# Zea mays RPL17 (Large ribosomal subunit protein uL22)

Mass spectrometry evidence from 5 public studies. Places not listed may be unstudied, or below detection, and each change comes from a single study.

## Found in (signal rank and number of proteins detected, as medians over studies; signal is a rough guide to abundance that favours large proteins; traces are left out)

root	rank 450 of 1100 (2 studies, 280 to 620)

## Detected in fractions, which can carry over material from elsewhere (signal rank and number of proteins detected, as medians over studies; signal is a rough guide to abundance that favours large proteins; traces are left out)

root, soluble fraction	rank 100 of 1100 (1 study)
leaf, depleted of abundant proteins	rank 440 of 2100 (1 study)
root apoplast, apoplastic fluid	rank 340 of 1200 (1 study)